BT_3336 (UDP-N-acetylglucosamine acetyltransferase), Bacteroides thetaiotaomicron

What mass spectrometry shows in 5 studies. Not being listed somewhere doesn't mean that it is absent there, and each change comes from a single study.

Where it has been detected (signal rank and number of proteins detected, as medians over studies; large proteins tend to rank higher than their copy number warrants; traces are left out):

  cultured cells  #690 of 1900 (4 studies, 560 to 1000)
  cultured cells (Bacteroides thetaiotaomicron with Agathobacter rectalis)  #940 of 2000 (1 study)

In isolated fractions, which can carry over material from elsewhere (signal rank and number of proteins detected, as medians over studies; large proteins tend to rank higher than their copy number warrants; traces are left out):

  cultured cells, membranes  #190 of 3200 (1 study)

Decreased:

  rokA deletion in ppGpp0 background vs ppGpp0 alone, in whole cells of Bacteroides thetaiotaomicron VPI-5482: 1.5× (n=6)